**rpb7 – DNA-directed RNA polymerase II subunit rpb7, Schizosaccharomyces pombe**

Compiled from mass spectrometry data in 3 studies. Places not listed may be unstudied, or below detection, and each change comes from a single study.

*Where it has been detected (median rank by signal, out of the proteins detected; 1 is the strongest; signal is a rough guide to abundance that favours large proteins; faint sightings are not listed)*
  cultured cells	rank 1900 of 3600 (1 study)

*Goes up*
  fission yeast p41-nmt1:slp1 cells grown in EMM; thiamine (5 h, slp1 repression) vs 0 h: 1.9-fold (n=4)

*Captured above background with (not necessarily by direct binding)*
  anti-GFP pull-downs of MNase-solubilized chromatin from fission yeast cells; GFP-CENP-A (Cnp1) pull-down vs untagged control: 11-fold (n=4)
  anti-GFP pull-downs from fission yeast cells; Hap2-GFP pull-down vs untagged control: quantified only in Hap2-GFP bait (n=3)
  anti-HA pull-downs from fission yeast cells; Ino80-3HA pull-down vs untagged control: quantified only in Ino80-HA bait (n=3)